Endolytic peptidoglycan transglycosylase RlpA (rlpA) in Helicobacter pylori

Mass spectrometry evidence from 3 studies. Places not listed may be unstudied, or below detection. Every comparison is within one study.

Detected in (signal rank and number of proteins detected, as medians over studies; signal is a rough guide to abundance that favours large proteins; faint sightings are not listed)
* cultured cells | no. 610 of 1100 (3 studies, 610 to 1100)

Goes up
* trypsin shaving vs no trypsin, 10 min, unfixed cells [shaving supernatant of live Helicobacter pylori strain J99 cells]: 74× (n=4)
* trypsin shaving vs no trypsin, 20 min, unfixed cells [shaving supernatant of live Helicobacter pylori strain J99 cells]: 53× (n=4)
* trypsin shaving vs no trypsin, 30 min, unfixed cells [shaving supernatant of live Helicobacter pylori strain J99 cells]: 37× (n=4)
* trypsin shaving vs no trypsin, 10 min, PFA-fixed cells [shaving supernatant of live Helicobacter pylori strain J99 cells]: 53× (n=4)
* trypsin shaving vs no trypsin, 30 min, PFA-fixed cells [shaving supernatant of live Helicobacter pylori strain J99 cells]: quantified only in fixed trypsin 30 (n=4)

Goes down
* luteolin (32 ug/ml, 24 h) vs DMSO [Helicobacter pylori ATCC 43504 cultures]: 2× (n=3)